**Danio rerio uqcrfs1 (Cytochrome b-c1 complex subunit Rieske, mitochondrial) [A7MCR1]**

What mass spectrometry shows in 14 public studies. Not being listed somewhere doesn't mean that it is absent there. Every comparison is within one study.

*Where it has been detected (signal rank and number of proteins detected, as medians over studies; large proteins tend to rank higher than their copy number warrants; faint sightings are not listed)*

- heart atrium  #55 of 830 (1 study)
- heart ventricle  #110 of 440 (1 study)
- larval trunk  #440 of 5700 (1 study)
- liver  #390 of 3000 (2 studies, 350 to 430)
- endothelial cells  #360 of 2000 (1 study)
- heart  #280 of 1200 (1 study)
- eye  #560 of 2700 (1 study)
- embryo  #550 of 2700 (2 studies, 250 to 860)
- tectum and habenula  #300 of 720 (1 study)
- telencephalon  #300 of 700 (1 study)
- medulla oblongata  #280 of 580 (1 study)
- larva  #420 of 1300 (1 study)
- sperm  #940 of 4700 (1 study)
- PAC2 cells  #1400 of 6400 (1 study)
- testis  #630 of 1100 (1 study)

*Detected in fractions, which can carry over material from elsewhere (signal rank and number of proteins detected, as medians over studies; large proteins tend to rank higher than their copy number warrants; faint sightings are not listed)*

- heart ventricle, decellularized extracellular matrix  #96 of 360 (1 study)